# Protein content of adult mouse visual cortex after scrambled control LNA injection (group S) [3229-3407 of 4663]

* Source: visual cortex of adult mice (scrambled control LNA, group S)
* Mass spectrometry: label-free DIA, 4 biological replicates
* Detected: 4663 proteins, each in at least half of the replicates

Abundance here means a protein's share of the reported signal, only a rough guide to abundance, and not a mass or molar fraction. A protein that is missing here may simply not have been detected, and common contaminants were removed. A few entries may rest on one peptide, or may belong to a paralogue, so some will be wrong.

| gene name | accession | protein name | share (ppm) | detected in |
| --- | --- | --- | --- | --- |
| Yme1l1 | O88967 | ATP-dependent zinc metalloprotease YME1L1 | 22 | 4/4 |
| Nell2 | Q61220 | Protein kinase C-binding protein NELL2 | 22 | 4/4 |
| Dcakd | Q8BHC4 | Dephospho-CoA kinase domain-containing protein | 22 | 4/4 |
| Ube2z | Q3UE37 | Ubiquitin-conjugating enzyme E2 Z | 22 | 4/4 |
| Lsm5 | P62322 | U6 snRNA-associated Sm-like protein LSm5 | 22 | 4/4 |
| Htra1 | Q9R118 | Serine protease HTRA1 | 22 | 4/4 |
| Coa7 | Q921H9 | Cytochrome c oxidase assembly factor 7 | 22 | 4/4 |
| Kcna4 | Q61423 | Potassium voltage-gated channel subfamily A member 4 | 22 | 4/4 |
| Edf1 | Q9JMG1 | Endothelial differentiation-related factor 1 | 22 | 4/4 |
| Fdx1 | P46656 | Adrenodoxin, mitochondrial | 22 | 4/4 |
| Ero1a | Q8R180 | ERO1-like protein alpha | 22 | 4/4 |
| Fam210a | Q8BGY7 | Protein FAM210A | 22 | 4/4 |
| Gpc5 | Q8CAL5 | Glypican-5 | 22 | 4/4 |
| Gpsm1 | Q6IR34 | G-protein-signaling modulator 1 | 22 | 4/4 |
| Prelid3a | Q8VE85 | PRELI domain containing protein 3A | 22 | 4/4 |
| Washc5 | Q8C2E7 | WASH complex subunit 5 | 22 | 4/4 |
| R3hdm2 | Q80TM6 | R3H domain-containing protein 2 | 22 | 4/4 |
| Gc | P21614 | Vitamin D-binding protein | 22 | 4/4 |
| Spire1 | Q52KF3 | Protein spire homolog 1 | 22 | 4/4 |
| Emc8 | O70378 | ER membrane protein complex subunit 8 | 22 | 4/4 |
| Romo1 | P60603 | Reactive oxygen species modulator 1 | 22 | 4/4 |
| Trappc6b | Q9D289 | Trafficking protein particle complex subunit 6B | 22 | 4/4 |
| Dpm3 | Q9D1Q4 | Dolichol-phosphate mannosyltransferase subunit 3 | 22 | 4/4 |
| Ngly1 | Q9JI78 | Peptide-N(4)-(N-acetyl-beta-glucosaminyl)asparagine amidase | 22 | 4/4 |
| Ythdf3 | Q8BYK6 | YTH domain-containing family protein 3 | 22 | 4/4 |
| Elfn2 | Q68FM6 | Protein phosphatase 1 regulatory subunit 29 | 22 | 4/4 |
| Nat8l | Q3UGX3 | N-acetylaspartate synthetase | 22 | 4/4 |
| Iqgap2 | Q3UQ44 | Ras GTPase-activating-like protein IQGAP2 | 22 | 4/4 |
| Camsap1 | A2AHC3 | Calmodulin-regulated spectrin-associated protein 1 | 22 | 4/4 |
| Mrrf | Q9D6S7 | Ribosome-recycling factor, mitochondrial | 22 | 4/4 |
| Golt1b | Q9CR60 | Vesicle transport protein GOT1B | 22 | 4/4 |
| Yars2 | Q8BYL4 | Tyrosine--tRNA ligase, mitochondrial | 22 | 4/4 |
| Rac2 | Q05144 | Ras-related C3 botulinum toxin substrate 2 | 22 | 4/4 |
| Casp3 | P70677 | Caspase-3 | 22 | 4/4 |
| Mrpl18 | Q9CQL5 | Large ribosomal subunit protein uL18m | 22 | 4/4 |
| Pak5 | Q8C015 | Serine/threonine-protein kinase PAK 5 | 22 | 4/4 |
| Hmga1 | P17095 | High mobility group protein HMG-I/HMG-Y | 21 | 4/4 |
| Fyn | P39688 | Tyrosine-protein kinase Fyn | 21 | 4/4 |
| Dnajc8 | Q6NZB0 | DnaJ homolog subfamily C member 8 | 21 | 4/4 |
| Rcc1 | Q8VE37 | Regulator of chromosome condensation | 21 | 4/4 |
| Dhx30 | Q99PU8 | ATP-dependent RNA helicase DHX30 | 21 | 4/4 |
| Thyn1 | Q91YJ3 | Thymocyte nuclear protein 1 | 21 | 4/4 |
| Pym1 | Q8CHP5 | Partner of Y14 and mago | 21 | 4/4 |
| Pomgnt2 | Q8BW41 | Protein O-linked-mannose beta-1,4-N-acetylglucosaminyltransferase 2 | 21 | 4/4 |
| Colec10 | Q8CF98 | Collectin-10 | 21 | 4/4 |
| Ddhd1 | Q80YA3 | Phospholipase DDHD1 | 21 | 4/4 |
| Eif3m | Q99JX4 | Eukaryotic translation initiation factor 3 subunit M | 21 | 4/4 |
| Esyt2 | Q3TZZ7 | Extended synaptotagmin-2 | 21 | 4/4 |
| Acsl4 | Q9QUJ7 | Long-chain-fatty-acid--CoA ligase 4 | 21 | 4/4 |
| Abhd10 | Q6PE15 | Palmitoyl-protein thioesterase ABHD10, mitochondrial | 21 | 4/4 |
| Q3TQI7 | Q3TQI7 | Splicing factor C9orf78 homolog | 21 | 2/4 |
| Mrps28 | Q9CY16 | Small ribosomal subunit protein bS1m | 21 | 4/4 |
| Znf365 | Q8BG89 | Protein ZNF365 | 21 | 4/4 |
| Capn1 | O35350 | Calpain-1 catalytic subunit | 21 | 4/4 |
| Aida | Q8C4Q6 | Axin interactor, dorsalization-associated protein | 21 | 4/4 |
| Reps1 | O54916 | RalBP1-associated Eps domain-containing protein 1 | 21 | 4/4 |
| Phospho1 | Q8R2H9 | Phosphoethanolamine/phosphocholine phosphatase | 21 | 4/4 |
| Lbh | Q9CX60 | Protein LBH | 21 | 4/4 |
| Wdfy2 | Q8BUB4 | WD repeat and FYVE domain-containing protein 2 | 21 | 4/4 |
| Uqcc2 | Q9CQY6 | Ubiquinol-cytochrome c reductase complex assembly factor 2 | 21 | 4/4 |
| Naa15 | Q80UM3 | N-alpha-acetyltransferase 15, NatA auxiliary subunit | 21 | 4/4 |
| Ctps1 | P70698 | CTP synthase 1 | 21 | 4/4 |
| Wdr45 | Q91VM3 | WD repeat domain phosphoinositide-interacting protein 4 | 21 | 4/4 |
| Mboat7 | Q8CHK3 | Membrane-bound acylglycerophosphatidylinositol O-acyltransferase MBOAT7 | 21 | 4/4 |
| Gatad2b | Q8VHR5 | Transcriptional repressor p66-beta | 21 | 4/4 |
| Kyat1 | Q8BTY1 | Kynurenine--oxoglutarate transaminase 1 | 21 | 4/4 |
| Ptprg | Q05909 | Receptor-type tyrosine-protein phosphatase gamma | 21 | 4/4 |
| Tgfbrap1 | Q3UR70 | Transforming growth factor-beta receptor-associated protein 1 | 21 | 4/4 |
| Mrps21 | P58059 | Small ribosomal subunit protein bS21m | 21 | 4/4 |
| Dtx3 | Q80V91 | Probable E3 ubiquitin-protein ligase DTX3 | 21 | 4/4 |
| Dhodh | O35435 | Dihydroorotate dehydrogenase (quinone), mitochondrial | 21 | 4/4 |
| Nnt | Q61941 | NAD(P) transhydrogenase, mitochondrial | 21 | 4/4 |
| Pdxdc1 | Q99K01 | Pyridoxal-dependent decarboxylase domain-containing protein 1 | 21 | 4/4 |
| Mri1 | Q9CQT1 | Methylthioribose-1-phosphate isomerase | 21 | 4/4 |
| Gmds | Q8K0C9 | GDP-mannose 4,6 dehydratase | 21 | 4/4 |
| Palmd | Q9JHU2 | Palmdelphin | 21 | 4/4 |
| Ubp1 | Q811S7 | Upstream-binding protein 1 | 21 | 4/4 |
| Pbxip1 | Q3TVI8 | Pre-B-cell leukemia transcription factor-interacting protein 1 | 21 | 4/4 |
| Ankmy2 | Q3TPE9 | Ankyrin repeat and MYND domain-containing protein 2 | 21 | 4/4 |
| Sdc3 | Q64519 | Syndecan-3 | 21 | 4/4 |
| Mrps22 | Q9CXW2 | Small ribosomal subunit protein mS22 | 21 | 4/4 |
| Prrc2a | Q7TSC1 | Protein PRRC2A | 21 | 4/4 |
| Rock1 | P70335 | Rho-associated protein kinase 1 | 21 | 4/4 |
| Kcnc3 | Q63959 | Voltage-gated potassium channel KCNC3 | 21 | 4/4 |
| Sars2 | Q9JJL8 | Serine--tRNA ligase, mitochondrial | 21 | 4/4 |
| Dennd10 | Q9D8N2 | DENN domain-containing protein 10 | 21 | 4/4 |
| Nid2 | O88322 | Nidogen-2 | 21 | 4/4 |
| Celf1 | P28659 | CUGBP Elav-like family member 1 | 21 | 4/4 |
| Kcna6 | Q61923 | Potassium voltage-gated channel subfamily A member 6 | 21 | 4/4 |
| Pank4 | Q80YV4 | 4'-phosphopantetheine phosphatase | 21 | 4/4 |
| Amigo1 | Q80ZD8 | Amphoterin-induced protein 1 | 21 | 4/4 |
| Mturn | Q8CGA4 | Maturin | 21 | 3/4 |
| Rbm17 | Q8JZX4 | Splicing factor 45 | 21 | 4/4 |
| Atl3 | Q91YH5 | Atlastin-3 | 21 | 4/4 |
| Gpaa1 | Q9WTK3 | GPI-anchor transamidase component GPAA1 | 21 | 4/4 |
| Fkbp5 | Q64378 | Peptidyl-prolyl cis-trans isomerase FKBP5 | 21 | 4/4 |
| Mrpl41 | Q9CQN7 | Large ribosomal subunit protein mL41 | 21 | 4/4 |
| Vmp1 | Q99KU0 | Vacuole membrane protein 1 | 21 | 4/4 |
| Ttc19 | Q8CC21 | Tetratricopeptide repeat protein 19, mitochondrial | 21 | 4/4 |
| Adissp | Q9D1K7 | Adipose-secreted signaling protein | 21 | 4/4 |
| Smarca4 | Q3TKT4 | SWI/SNF-related matrix-associated actin-dependent regulator of chromatin subfamily A member 4 | 21 | 4/4 |
| Usp47 | Q8BY87 | Ubiquitin carboxyl-terminal hydrolase 47 | 21 | 4/4 |
| Top1 | Q04750 | DNA topoisomerase 1 | 20 | 4/4 |
| Nme3 | Q9WV85 | Nucleoside diphosphate kinase 3 | 20 | 4/4 |
| Xpo5 | Q924C1 | Exportin-5 | 20 | 4/4 |
| Tmem43 | Q9DBS1 | Transmembrane protein 43 | 20 | 4/4 |
| Cd99l2 | Q8BIF0 | CD99 antigen-like protein 2 | 20 | 4/4 |
| Cd63 | P41731 | CD63 antigen | 20 | 4/4 |
| Galk2 | Q68FH4 | N-acetylgalactosamine kinase | 20 | 4/4 |
| Timm23 | Q9WTQ8 | Mitochondrial import inner membrane translocase subunit Tim23 | 20 | 4/4 |
| Clic1 | Q9Z1Q5 | Chloride intracellular channel protein 1 | 20 | 4/4 |
| Tspan9 | Q8BJU2 | Tetraspanin-9 | 20 | 4/4 |
| Clint1 | Q99KN9 | Clathrin interactor 1 | 20 | 4/4 |
| Mrpl37 | Q921S7 | Large ribosomal subunit protein mL37 | 20 | 4/4 |
| Hmgb2 | P30681 | High mobility group protein B2 | 20 | 4/4 |
| Rfk | Q8CFV9 | Riboflavin kinase | 20 | 4/4 |
| Fgf1 | P61148 | Fibroblast growth factor 1 | 20 | 4/4 |
| Mix23 | Q8R3Q6 | Protein MIX23 | 20 | 4/4 |
| Aplp2 | Q06335 | Amyloid beta precursor like protein 2 | 20 | 4/4 |
| Sf3b5 | Q923D4 | Splicing factor 3B subunit 5 | 20 | 4/4 |
| Usp10 | P52479 | Ubiquitin carboxyl-terminal hydrolase 10 | 20 | 4/4 |
| Babam1 | Q3UI43 | BRISC and BRCA1-A complex member 1 | 20 | 4/4 |
| Itih1 | Q61702 | Inter-alpha-trypsin inhibitor heavy chain H1 | 20 | 4/4 |
| Hsdl2 | Q2TPA8 | Hydroxysteroid dehydrogenase-like protein 2 | 20 | 4/4 |
| Ube2h | P62257 | Ubiquitin-conjugating enzyme E2 H | 20 | 4/4 |
| Osbpl2 | Q8BX94 | Oxysterol-binding protein-related protein 2 | 20 | 4/4 |
| Slc12a9 | Q99MR3 | Solute carrier family 12 member 9 | 20 | 4/4 |
| Acan | Q61282 | Aggrecan core protein | 20 | 4/4 |
| S100a9 | P31725 | Protein S100-A9 | 20 | 4/4 |
| Mrpl9 | Q99N94 | Large ribosomal subunit protein bL9m | 20 | 4/4 |
| Cpsf4 | Q8BQZ5 | Cleavage and polyadenylation specificity factor subunit 4 | 20 | 4/4 |
| Cc2d1a | Q8K1A6 | Coiled-coil and C2 domain-containing protein 1A | 20 | 4/4 |
| Rcn1 | Q05186 | Reticulocalbin-1 | 20 | 4/4 |
| Sarm1 | Q6PDS3 | NAD(+) hydrolase SARM1 | 20 | 4/4 |
| Csnk1d | Q9DC28 | Casein kinase I isoform delta | 20 | 4/4 |
| Mrpl45 | Q9D0Q7 | Large ribosomal subunit protein mL45 | 20 | 4/4 |
| Elp6 | Q8BK75 | Elongator complex protein 6 | 20 | 4/4 |
| Aspscr1 | Q8VBT9 | Tether containing UBX domain for GLUT4 | 20 | 4/4 |
| P03987 | P03987 | Ig gamma-3 chain C region | 20 | 4/4 |
| Myg1 | Q9JK81 | MYG1 exonuclease | 20 | 4/4 |
| Vps26c | O35075 | Vacuolar protein sorting-associated protein 26C | 20 | 4/4 |
| Ilvbl | Q8BU33 | 2-hydroxyacyl-CoA lyase 2 | 20 | 4/4 |
| Fez1 | Q8K0X8 | Fasciculation and elongation protein zeta-1 | 20 | 4/4 |
| Gale | Q8R059 | UDP-glucose 4-epimerase | 20 | 4/4 |
| Rit2 | P70425 | GTP-binding protein Rit2 | 20 | 4/4 |
| Plekha6 | Q7TQG1 | Pleckstrin homology domain-containing family A member 6 | 20 | 4/4 |
| Selenom | Q8VHC3 | Selenoprotein M | 20 | 4/4 |
| Dnajc7 | Q9QYI3 | DnaJ homolog subfamily C member 7 | 20 | 4/4 |
| Vps11 | Q91W86 | Vacuolar protein sorting-associated protein 11 homolog | 20 | 4/4 |
| Limd2 | Q8BGB5 | LIM domain-containing protein 2 | 20 | 4/4 |
| Ptp4a1 | Q63739 | Protein tyrosine phosphatase type IVA 1 | 20 | 4/4 |
| Lmtk3 | Q5XJV6 | Serine/threonine-protein kinase LMTK3 | 20 | 4/4 |
| Dgkg | Q91WG7 | Diacylglycerol kinase gamma | 20 | 4/4 |
| Sncg | Q9Z0F7 | Gamma-synuclein | 20 | 4/4 |
| Pmm2 | Q9Z2M7 | Phosphomannomutase 2 | 20 | 4/4 |
| Slc38a2 | Q8CFE6 | Sodium-coupled neutral amino acid symporter 2 | 20 | 4/4 |
| Tmod4 | Q9JLH8 | Tropomodulin-4 | 20 | 4/4 |
| Porcn | Q9JJJ7 | Protein-serine O-palmitoleoyltransferase porcupine | 20 | 4/4 |
| Katnal1 | Q8K0T4 | Katanin p60 ATPase-containing subunit A-like 1 | 20 | 4/4 |
| Vamp4 | O70480 | Vesicle-associated membrane protein 4 | 20 | 4/4 |
| Mrpl23 | O35972 | Large ribosomal subunit protein uL23m | 20 | 4/4 |
| Mob2 | Q8VI63 | MOB kinase activator 2 | 20 | 4/4 |
| Plch2 | A2AP18 | 1-phosphatidylinositol 4,5-bisphosphate phosphodiesterase eta-2 | 19 | 4/4 |
| Slc23a2 | Q9EPR4 | Solute carrier family 23 member 2 | 19 | 4/4 |
| Cmtr1 | Q9DBC3 | Cap-specific mRNA (nucleoside-2'-O-)-methyltransferase 1 | 19 | 4/4 |
| Gabrd | P22933 | Gamma-aminobutyric acid receptor subunit delta | 19 | 4/4 |
| Plppr2 | Q8VCY8 | Phospholipid phosphatase-related protein type 2 | 19 | 4/4 |
| Chga | P26339 | Chromogranin-A | 19 | 4/4 |
| Scarb2 | O35114 | Lysosome membrane protein 2 | 19 | 4/4 |
| Pigs | Q6PD26 | GPI-anchor transamidase component PIGS | 19 | 4/4 |
| Gcat | O88986 | 2-amino-3-ketobutyrate coenzyme A ligase, mitochondrial | 19 | 4/4 |
| Sorl1 | O88307 | Sortilin-related receptor | 19 | 4/4 |
| Triap1 | Q9D8Z2 | TP53-regulated inhibitor of apoptosis 1 | 19 | 4/4 |
| Ssrp1 | Q08943 | FACT complex subunit SSRP1 | 19 | 4/4 |
| Slc29a2 | Q61672 | Equilibrative nucleoside transporter 2 | 19 | 4/4 |
| Tenm2 | Q9WTS5 | Teneurin-2 | 19 | 4/4 |
| Thoc3 | Q8VE80 | THO complex subunit 3 | 19 | 4/4 |
| Cldnd1 | Q9CQX5 | Claudin domain-containing protein 1 | 19 | 4/4 |
| Nrbp1 | Q99J45 | Nuclear receptor-binding protein | 19 | 4/4 |